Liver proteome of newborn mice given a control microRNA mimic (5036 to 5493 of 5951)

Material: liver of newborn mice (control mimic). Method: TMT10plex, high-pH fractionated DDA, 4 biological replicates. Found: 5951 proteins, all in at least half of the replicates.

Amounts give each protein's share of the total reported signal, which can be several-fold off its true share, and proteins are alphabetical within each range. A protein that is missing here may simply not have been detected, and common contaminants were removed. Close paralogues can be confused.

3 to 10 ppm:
Aatf; Abhd5; Adat2; Adissp; Agap3; Ahr; AI182371; Alox15; Ammecr1l; Anapc2; Anapc4; Angel2; Ankhd1; Ankrd13a; Ankrd46.
Anln; Arhgap26; Arhgap27; Arhgap9; Arl14ep; Arl2; Arl5a; Arsg; Aspn; Atg5; Atp5mj; Atp6v0a2; Atp7a; Atpsckmt; Atxn3.
Aven; Bax; Bcl2l1; Bloc1s1; Bmpr2; Brd7; Btbd2; C1qb; C1qbp; C1s1; Cacfd1; Cactin; Calcrl; Camk1; Carnmt1.
Ccdc85c; Ccm2; Cd163; Cd180; Cd2bp2; Cd82; Cdan1; Cdc123; Cdc26; Cdca8; Cdkn1b; Cds2; Cebpa; Cebpz; Cep250.
Cetn2; Cgrrf1; Chchd7; Chd1l; Chi3l1; Chmp7; Chpf2; Ciao3; Clp1; Cmah; Col2a1; Colec10; Coq3; Cox20; Cpeb2.
Csn2; Csnk1g2; Ctbp1; Ctdspl2; Ctsk; Ctu1; Ctu2; Cul7; Cxcl12; Cyfip2; D17h6s53e; Dars2; Daxx; Ddx11; Ddx28.
Ddx60; Dennd1a; Dennd2b; Dhx37; Dip2c; Dmac2l; Dnaaf10; Dnajb14; Dnlz; Dock4; Dok3; Dpf3; Dse; Dus3l; Dusp28.
Dvl1; Ecd; Eef1akmt4-Ece2; Eef2k; Eif2ak2; Eif2s3y; Emilin2; Epha1; Epn2; Exoc6b; Exosc7; Ezh2; F13a1; F9; Faim.
Fam98a; Fbxo38; Fbxo7; Fbxo9; Fcgr1; Fhl2; Fmnl3; Fntb; Frmd4a; Fuom; Fut8; Fyn; Gap43; Gck; Gda.
Gfra1; Gid8; Glt8d1; Gltp; Gmfb; Gnai1; Gnl2; Golm2; Gp1bb; Gpc6; Gpr107; Gpr89; Gsdma; Gse1; Gtf2h4.
Gtf3c2; Gtpbp8; Guf1; Habp4; Hint3; Hmg20a; Hnf1a; Hycc1; Igfbp3; Igkv5-39; Ikbkb; Imp3; Inhbe; Inpp4a; Inpp5a.
Inppl1; Ints6; Ipo13; Iqcb1; Iqgap3; Irf2bpl; Irf9; Jtb; Kat8; Kctd10; Kctd12b; Kdm2a; Kdm5a; Kiaa0513; Kptn.
Lacc1; Lamtor2; Lamtor3; Las1l; Ldb3; Llph; Lmcd1; Lmf2; Lrrc25; Macir; Macrod1; Map3k2; Map3k20; Map4k2; Mapk13.
Mapre2; Mapre3; Mcm10; Mcm3ap; Mcrip1; Med23; Med24; Med27; Mettl9; Mfge8; Micall2; Mid1ip1; Mkrn2; Mlst8; Mmp2.
Mmp8; Mrc2; Mrpl23; Mrpl34; Mrps24; Msto1; Mtfr1; Mvk; Myl3; N4bp1; Naa30; Naaa; Nab1; Nab2; Nbeal1.
Nbr1; Nckap1l; Ndrg3; Ndufa11; Ndufaf6; Nedd4l; Nedd9; Nek6; Nelfe; Nemp1; Ngdn; Ngrn; Nhsl3; Nlrp6; Nmnat3.
Nol8; Nom1; Nop9; Nrbf2; Nsmce2; Nsun5; Nudt14; Nuf2; Nup188; Oasl1; Osbpl11; Oxld1; P01631 (Ig kappa chain V-II region 26-10); P3h4; Palm.
Pard6b; Parp10; Pcf11; Pcolce; Pcp4l1; Pdcl3; Pdlim2; Pdlim3; Pdlim4; Peak1; Pex12; Pfdn5; Phactr2; Phax; Phf6.
Phrf1; Pigq; Pik3c2a; Pik3cb; Pithd1; Pla2g12a; Plbd2; Plcd1; Plch1; Plekha2; Pnpla6; Podxl; Pold2; Pole; Polr1b.
Polr2h; Polr2i; Polrmt; Pomt1; Ppan; Ppbp; Ppp1r37; Ppp3cb; Prdx6b; Prkab1; Prkd2; Prpf39; Psd3; Ptgis; Ptprk.
Q5EBG8 (Uncharacterized protein C1orf50 homolog); Q8BN57 (Protein C3orf33 homolog); Qrich1; Qrsl1; Qtrt1; Qtrt2; Rabep2; Rabgap1l; Ralgapa2; Rasal2; Rassf2; Rassf8; Raver1; Rbm7; Rbx1.
Rcc1l; Reg1; Rel; Rell1; Reln; Retreg3; Rfesd; Rfx1; Rgs19; Rhbdf2; Rhoc; Rilp; Riok1; Riok3; Rmc1.
Rnf135; Rnf14; Rnf149; Rnf185; Rnf214; Robo2; Rogdi; Rplp1; Rpp25l; Rps6ka5; Rpusd2; Rpusd3; Rrp15; Rrp8; S100a16.
Sdad1; Senp3; Septin1; Sgcb; Sgcd; Sh2b1; Sh3bp1; Shroom2; Slc23a2; Slc25a45; Slc29a1; Slc2a1; Slc35a1; Smad1; Smarca2.
Smg6; Smg7; Snrk; Snrpe; Snx14; Snx18; Sod1; Sos1; Sowahb; Sowahc; Sp3; St3gal4; Stard3nl; Stard4; Stk4.
Sult2a8; Sumf2; Suz12; Syap1; Syne3; Synj2; Synrg; Taf7; Tbck; Tdo2; Telo2; Tent5a; Terf2; Tesk2; Tex2.
Tgfb1i1; Tha1; Thnsl1; Timeless; Timm8a1; Tinagl1; Tm7sf3; Tmed1; Tmem176b; Tmem192; Tmem209; Tmem223; Tmem63a; Tor2a; Tor4a.
Tppp; Tprkb; Tradd; Trappc2l; Trdn; Trim26; Tsen34; Tspan15; Tspan6; Ttc12; Ttc9c; Ttf1; Ttyh3; Tusc3; Txndc15.
Ubac2; Ube2f; Ube2i; Upf3b; Uqcc1; Urb1; Usp3; Usp46; Utp25; Vill; Vipas39; Vps26c; Vps37a; Vps8; Vsig4.
Wdfy2; Wdr73; Wdr77; Wdr89; Wdr91; Wiz; Wwox; Xrn1; Xxylt1; Yeats4; Ypel5; Zbp1; Zdhhc6; Zfp36l1; Zfpl1.
Zfyve16; Zim1; Zmym2; Znf280c; Znf281; Znf593; Znf800; Zyg11b.